NUP37 – Nucleoporin Nup37, Homo sapiens [Q8NFH4] (entries 1 to 234 of 703)

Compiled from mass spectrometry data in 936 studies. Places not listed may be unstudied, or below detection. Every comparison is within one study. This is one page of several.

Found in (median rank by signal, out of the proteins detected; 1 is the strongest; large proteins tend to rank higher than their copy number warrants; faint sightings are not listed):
- EBC-1 cells [rank 800 of 7100 (1 study)]
- cultured breast cell line [rank 880 of 6900 (1 study)]
- OV231 cells [rank 1000 of 7200 (1 study)]
- OV81.2 cells [rank 1200 of 7200 (1 study)]
- colon cancer cells [rank 1200 of 6100 (1 study)]
- 1321N1 cells [rank 1600 of 11000 (1 study)]
- SNU-423 cells [rank 1200 of 6600 (1 study)]
- Flp-In 293 cells [rank 1300 of 7700 (1 study)]
- lymphoma cell lines [rank 1500 of 9100 (1 study)]
- BLM cells [rank 1400 of 7700 (1 study)]
- SCaBER cells [rank 1200 of 5400 (1 study)]
- A2780 cells [rank 1400 of 7300 (3 studies, 1100 to 2200)]
- HAP1 cells [rank 1400 of 7000 (12 studies, middle half 1200 to 2200)]
- Patu-T cells [rank 860 of 2800 (1 study)]
- brain organoids (Homo sapiens with Oropouche virus) [rank 1200 of 5200 (1 study)]
- RD cells [rank 1500 of 7700 (2 studies, 1400 to 1500)]
- NIH:OVCAR-3 cells [rank 1200 of 4900 (1 study)]
- A431 cells [rank 1300 of 6200 (4 studies, 1100 to 2000)]
- KM12SM cells [rank 1400 of 6700 (1 study)]
- KM12C cells [rank 1400 of 6800 (1 study)]
- ES-2 cells [rank 1200 of 4800 (1 study)]
- cervical squamous cell carcinoma cells [rank 1400 of 6300 (1 study)]
- TIG-3 cells [rank 1500 of 6700 (1 study)]
- HL-60 cells [rank 1300 of 5500 (4 studies, 930 to 2300)]
- bone marrow plasma cells [rank 1400 of 5900 (1 study)]
- HEK293 Flp-In cells [rank 1700 of 8400 (1 study)]
- SK-MEL-2 cells [rank 1500 of 6600 (1 study)]
- iPSC-derived cardiomyocyte differentiation culture [rank 1200 of 4400 (1 study)]
- SW1463 cells [rank 1700 of 8600 (1 study)]
- LM2 cells [rank 1600 of 7400 (1 study)]
- MFM223 and MDA-MB-231 cells [rank 1500 of 6900 (1 study)]
- hematopoietic stem cells [rank 1100 of 3500 (1 study)]
- LUHMES cells [rank 1300 of 4700 (2 studies)]
- IGROV1 cells [rank 1300 of 5200 (1 study)]
- AML blasts [rank 1400 of 5800 (2 studies, 1200 to 1600)]
- neural stem cells [rank 1700 of 8400 (2 studies)]
- embryonic stem cells [rank 1600 of 7100 (6 studies, 900 to 3200)]
- LN-18 cells [rank 900 of 2300 (1 study)]
- trophectoderm-like cells [rank 1800 of 8600 (1 study)]
- MOLM-13 cells [rank 1300 of 4800 (4 studies, 1300 to 2500)]
- Huh7 cells [rank 1600 of 7300 (10 studies, middle half 1500 to 2100)]
- HEL cells [rank 1400 of 5500 (1 study)]
- NBL-S cells [rank 1200 of 3900 (1 study)]
- SW1990 cells [rank 1600 of 7000 (1 study)]
- H292 cells [rank 800 of 1700 (1 study)]
- SW480 cells [rank 1600 of 6700 (8 studies, middle half 1300 to 1800)]
- Huh7 cells (Homo sapiens with Severe acute respiratory syndrome coronavirus 2) [rank 1700 of 7600 (1 study)]
- HLE-B3 cells [rank 1400 of 4600 (1 study)]
- 293T cells (Homo sapiens with Severe acute respiratory syndrome coronavirus 2) [rank 1700 of 7600 (1 study)]
- OVCAR-3 cells [rank 1900 of 8700 (2 studies, 1200 to 2500)]
- SNU-C5 cells (Homo sapiens with Escherichia coli) [rank 1900 of 9100 (1 study)]
- Caco-2 cells [rank 1500 of 5700 (4 studies, 930 to 3400)]
- NCI-H23 cells [rank 1500 of 5400 (2 studies, 1400 to 1600)]
- HSMM-C3 cells [rank 1300 of 4100 (1 study)]
- Panc 10.05 cells [rank 1500 of 5500 (1 study)]
- mobilized peripheral blood CD34+ cells [rank 1900 of 8300 (1 study)]
- iPSC-derived endothelial cells [rank 1700 of 6700 (1 study)]
- LPS141 cells [rank 1700 of 6600 (1 study)]
- prostate cancer cells [rank 1700 of 7100 (3 studies, 1100 to 2000)]
- Hep3B2.1-7 cells [rank 1700 of 6600 (1 study)]
- MEL202 R625G-DEG cells [rank 1800 of 7900 (1 study)]
- SNU-C5 cells [rank 1800 of 8000 (1 study)]
- induced pluripotent stem cells [rank 1800 of 7200 (19 studies, middle half 1300 to 2000)]
- LP-1 cells [rank 1900 of 8100 (1 study)]
- urothelial tumor cells [rank 1300 of 3700 (1 study)]
- RH36 cells [rank 1400 of 4300 (1 study)]
- ACHN cells [rank 1200 of 3400 (1 study)]
- leukemic stem/progenitor cells [rank 1800 of 7800 (1 study)]
- SF188 cells [rank 1100 of 2800 (1 study)]
- HEK293T cells (Homo sapiens with Severe acute respiratory syndrome coronavirus 2) [rank 1500 of 5200 (1 study)]
- Huh7 cells (Homo sapiens with Poliovirus) [rank 890 of 1800 (1 study)]
- colorectal cancer organoids [rank 1700 of 6200 (3 studies, 1500 to 2000)]
- SK-OV-3 cells [rank 1500 of 4900 (1 study)]
- HCT116 cells [rank 1600 of 5400 (32 studies, middle half 1300 to 2100)]
- SW620 cells [rank 1700 of 6500 (5 studies, 1300 to 2500)]
- LS1034 cells [rank 1900 of 7900 (1 study)]
- A431/CCKBR cells [rank 1300 of 3500 (1 study)]
- NLF cells [rank 1300 of 3600 (1 study)]
- iPSC-derived neurons [rank 1900 of 7500 (4 studies, 1400 to 3700)]
- VM-Cub-1 cells [rank 1100 of 2400 (1 study)]
- SK-MEL-147 cells [rank 2000 of 8000 (1 study)]
- trophoblast stem cells [rank 1600 of 5200 (2 studies, 1400 to 1800)]
- U-87 MG cells [rank 2000 of 7900 (2 studies, 1500 to 2400)]
- K562 cells [rank 1700 of 5900 (24 studies, middle half 1300 to 2100)]
- imBMEP-A cells [rank 1300 of 3500 (1 study)]
- BJ-5ta cells [rank 1800 of 6400 (1 study)]
- MIA PaCa-2 cells [rank 1700 of 6100 (9 studies, middle half 1600 to 1900)]
- acute myeloid leukemia cells [rank 1500 of 4300 (1 study)]
- OPM-2 cells [rank 2000 of 8100 (1 study)]
- JHOC-5 cells [rank 1900 of 6900 (2 studies, 1400 to 2400)]
- DU145 cells [rank 1800 of 6200 (2 studies, 1200 to 2400)]
- UM-UC-3 cells [rank 1500 of 4100 (2 studies, 1200 to 1800)]
- MO3.13 cells [rank 1300 of 3200 (1 study)]
- pancreatic stellate cells [rank 1500 of 4200 (1 study)]
- HEK293 cells [rank 1800 of 6100 (43 studies, middle half 1500 to 2100)]
- MDA-MB-231-LM2 cells [rank 1700 of 5600 (1 study)]
- H441 cells [rank 2000 of 7600 (3 studies, 1400 to 3100)]
- PEO1 cells [rank 1800 of 6300 (1 study)]
- JeKo-1 cells [rank 1700 of 5500 (1 study)]
- SH-SY5Y cells [rank 2000 of 7300 (14 studies, middle half 1600 to 2200)]
- Huh7 cells (Homo sapiens with Dengue virus) [rank 1000 of 1800 (1 study)]
- U2OS cells [rank 1700 of 5000 (19 studies, middle half 1500 to 2200)]
- HT-1080 cells [rank 1700 of 5000 (5 studies, 1400 to 2400)]
- iPSC-derived dopaminergic neurons [rank 2200 of 8800 (1 study)]
- HSC-6 cells [rank 1300 of 3200 (1 study)]
- urothelial tumoroids [rank 1500 of 3800 (1 study)]
- EGI-1 cells [rank 1800 of 5800 (1 study)]
- iPSC-derived midbrain progenitor cells [rank 1900 of 6700 (1 study)]
- choroid plexus organoids [rank 1900 of 6300 (1 study)]
- HFFF-TERT fibroblasts [rank 2000 of 6900 (2 studies, 1400 to 2500)]
- OVSAHO cells [rank 1700 of 5000 (1 study)]
- A549 cells (Homo sapiens with Influenza A virus) [rank 2000 of 7100 (4 studies, 1600 to 2800)]
- DKFZ-BT40 cells [rank 1800 of 5600 (1 study)]
- HFFF-TERT fibroblasts (Homo sapiens with Vaccinia virus) [rank 2000 of 6900 (2 studies, 1500 to 2500)]
- RT-112 cells [rank 1200 of 2600 (2 studies, 940 to 1500)]
- pluripotent stem cells [rank 1800 of 5600 (1 study)]
- T-REx-293 cells [rank 2000 of 7100 (2 studies, 1700 to 2400)]
- GAMG cells [rank 2000 of 7000 (2 studies)]
- WM239A cells [rank 2000 of 7200 (1 study)]
- placenta [rank 1200 of 2500 (1 study)]
- GP2d cells [rank 1900 of 6200 (1 study)]
- HPNE cells [rank 1700 of 4900 (1 study)]
- Jurkat cells [rank 1900 of 6200 (17 studies, middle half 1700 to 2400)]
- CD34+ bone marrow cells [rank 1600 of 4100 (1 study)]
- KURAMOCHI cells [rank 1700 of 5100 (1 study)]
- T24 cells [rank 1900 of 5700 (3 studies, 1300 to 2000)]
- T-ALL cells [rank 2100 of 7500 (1 study)]
- Calu-3 cells [rank 2100 of 7400 (2 studies, 1800 to 2500)]
- mesangial cells [rank 2000 of 6800 (1 study)]
- naive pluripotent stem cells [rank 1600 of 4300 (1 study)]
- Huh7 cells (Homo sapiens with Zika virus) [rank 1100 of 1800 (1 study)]
- HBLAK cells [rank 1200 of 2400 (1 study)]
- sperm [rank 1700 of 4500 (6 studies, 860 to 2700)]
- H1299 cells [rank 2100 of 7300 (3 studies, 1500 to 4900)]
- Flp-In T-REx 293 cells [rank 2300 of 8300 (1 study)]
- neural stem cell spheroids [rank 1300 of 2600 (1 study)]
- MCF10A cells [rank 2100 of 7200 (5 studies, 1900 to 2600)]
- neural progenitor cells [rank 1900 of 5700 (5 studies, 820 to 2400)]
- microglia [rank 2100 of 7200 (1 study)]
- lung microvascular endothelial cells [rank 1700 of 4600 (1 study)]
- peripheral blood leukemia cells [rank 1900 of 5600 (3 studies, 1800 to 2000)]
- CaOV3 cells [rank 1800 of 5000 (1 study)]
- HEK293A cells [rank 1700 of 4400 (1 study)]
- HD-MB03 cells [rank 1700 of 4300 (2 studies, 1100 to 2300)]
- low-grade serous ovarian cancer cells [rank 1500 of 3400 (1 study)]
- HBEC3-KT cells [rank 1700 of 4600 (1 study)]
- A549 cells [rank 2000 of 6300 (26 studies, middle half 1600 to 2700)]
- bladder cancer cell lines [rank 1800 of 4900 (1 study)]
- BxPC-3 cells [rank 1500 of 3400 (2 studies)]
- Caki-1 cells [rank 1500 of 3400 (1 study)]
- pancreatic stroma [rank 1900 of 5300 (1 study)]
- SKOV3-IP1 cells [rank 2000 of 6300 (1 study)]
- JSQ-3 cells [rank 1500 of 3300 (1 study)]
- Merkel cell carcinoma xenograft tumor (Homo sapiens with Mus musculus) [rank 2700 of 11000 (1 study)]
- oral squamous cell carcinoma tissue [rank 1100 of 1700 (1 study)]
- N/TERT keratinocytes [rank 1800 of 4700 (1 study)]
- OVCAR-8 cells [rank 2000 of 6000 (3 studies, 1600 to 3200)]
- fibroblasts (Homo sapiens with Human betaherpesvirus 5) [rank 2100 of 6900 (1 study)]
- SK-N-SH cells [rank 1500 of 3300 (1 study)]
- NCI-H1975 cells [rank 2300 of 7900 (1 study)]
- fibroblasts [rank 2000 of 5700 (6 studies, 1400 to 3200)]
- HUVEC-CS cells [rank 2000 of 5900 (1 study)]
- 293T cells [rank 1900 of 5400 (2 studies, 1800 to 2000)]
- Panc-1 cells [rank 2100 of 6600 (5 studies, 1600 to 2600)]
- T47D cells [rank 1900 of 5200 (6 studies, 1300 to 2200)]
- EA.hy926 cells [rank 2300 of 7900 (2 studies, 1300 to 3300)]
- SCC61 cells [rank 1500 of 3300 (1 study)]
- DAOY cells [rank 2000 of 5900 (2 studies, 1200 to 2900)]
- LM3 cells [rank 1900 of 5300 (1 study)]
- A673 cells [rank 2000 of 5900 (2 studies, 1700 to 2300)]
- iPS cells [rank 1700 of 4300 (3 studies, 1700 to 2300)]
- Ramos cells [rank 1700 of 4300 (4 studies, 1700 to 1800)]
- SK-N-BE(2)-C cells [rank 1800 of 4700 (1 study)]
- PEER cells [rank 1500 of 3400 (1 study)]
- 1BR3-hTERT cells [rank 2300 of 7400 (1 study)]
- P12-ICHIKAWA cells [rank 1500 of 3300 (1 study)]
- peripheral blood leukocytes [rank 1700 of 4100 (1 study)]
- PC-3 cells [rank 2100 of 6400 (9 studies, middle half 2000 to 2200)]
- HT-29 cells [rank 2300 of 7500 (5 studies, 1400 to 2500)]
- THP-1 cells [rank 1900 of 5100 (15 studies, middle half 1700 to 2500)]
- NCI-H1568 cells [rank 2200 of 7200 (1 study)]
- SCC13 cells [rank 1800 of 4400 (1 study)]
- TEX cells [rank 2200 of 6800 (1 study)]
- telencephalic organoids [rank 2000 of 5900 (1 study)]
- giant cell tumor of bone cells [rank 2200 of 7000 (1 study)]
- ovarian clear cell carcinoma cells [rank 2100 of 6100 (1 study)]
- umbilical vein endothelial cells [rank 2000 of 5600 (4 studies, 750 to 2600)]
- Kasumi-1 cells [rank 1900 of 5000 (2 studies, 1400 to 2400)]
- HepG2 cells [rank 2200 of 6400 (18 studies, middle half 1800 to 2500)]
- SW1710 cells [rank 1300 of 2500 (1 study)]
- OCI-AML3 cells [rank 1800 of 4300 (3 studies, 1600 to 2500)]
- Ewing sarcoma xenograft tumors (Homo sapiens with Mus musculus) [rank 2000 of 5600 (1 study)]
- SW480 and SW620 cells [rank 1600 of 3700 (1 study)]
- A549 cells (Homo sapiens with Human adenovirus C serotype 5) [rank 2000 of 5600 (1 study)]
- NALM-6 cells [rank 2400 of 8100 (1 study)]
- ECRF24 cells [rank 1600 of 3300 (1 study)]
- HEK293T cells [rank 2000 of 5600 (38 studies, middle half 1600 to 2300)]
- SaOS-2 cells [rank 2000 of 5400 (2 studies, 1400 to 2600)]
- AML cells [rank 2100 of 5800 (4 studies, 1600 to 3100)]
- cancer-associated fibroblasts [rank 2200 of 6700 (2 studies, 2200 to 2300)]
- KYSE-270 cells [rank 2500 of 8300 (1 study)]
- Calu-3 cells (Homo sapiens with Severe acute respiratory syndrome coronavirus 2) [rank 2300 of 7400 (4 studies, 1900 to 2700)]
- SK-N-SH cells (Homo sapiens with West Nile virus) [rank 1500 of 3200 (1 study)]
- MOLT-4 cells [rank 2000 of 5600 (2 studies, 1500 to 2500)]
- SK-N-SH cells (Homo sapiens with Japanese encephalitis virus) [rank 1500 of 3200 (1 study)]
- cerebral organoids [rank 2100 of 6100 (7 studies, 500 to 2600)]
- peripheral blood AML blasts [rank 2000 of 5500 (1 study)]
- A1847 cells [rank 1800 of 4400 (1 study)]
- stem cell-derived cerebral organoids [rank 2000 of 5600 (1 study)]
- NT2-D1 cells [rank 1900 of 4800 (1 study)]
- N/TERT-1 keratinocytes [rank 2300 of 6900 (1 study)]
- lung adenocarcinoma cells [rank 2300 of 7100 (2 studies, 1400 to 3300)]
- hTERT RPE-1 cells [rank 2300 of 7100 (3 studies, 2100 to 2400)]
- PSN1 cells [rank 2600 of 8900 (1 study)]
- OE33 cells [rank 1900 of 4600 (2 studies, 1500 to 2200)]
- BT40 cells [rank 1900 of 4600 (1 study)]
- QH cells [rank 1600 of 3500 (1 study)]
- embryoid bodies [rank 2300 of 7200 (1 study)]
- LS174T cells [rank 1900 of 4700 (2 studies, 1500 to 2300)]
- OCI-Ly1 cells [rank 2500 of 7900 (1 study)]
- SW48 cells [rank 1600 of 3400 (1 study)]
- H460 cells [rank 2200 of 6500 (1 study)]
- OECM-1 cells [rank 2300 of 6700 (1 study)]
- iPSC-derived neural cells [rank 2500 of 8300 (1 study)]
- LN-229 cells [rank 1500 of 2900 (1 study)]
- 22Rv1 cells [rank 2100 of 5600 (6 studies, 1900 to 2600)]
- BE(2)-C cells [rank 2100 of 5400 (2 studies, 1900 to 2200)]
- C-28/I2 cells [rank 1700 of 3800 (1 study)]
- U1 cells (Homo sapiens with Human immunodeficiency virus 1) [rank 2200 of 6400 (1 study)]
- organotypic epidermis [rank 2300 of 6700 (1 study)]
- glioblastoma cells [rank 2200 of 6400 (5 studies, 1600 to 3600)]
- osteosarcoma cells [rank 2400 of 7100 (1 study)]
- Ewing sarcoma cells [rank 2400 of 7300 (1 study)]
- CD8+ CAR-T cells [rank 2300 of 6400 (1 study)]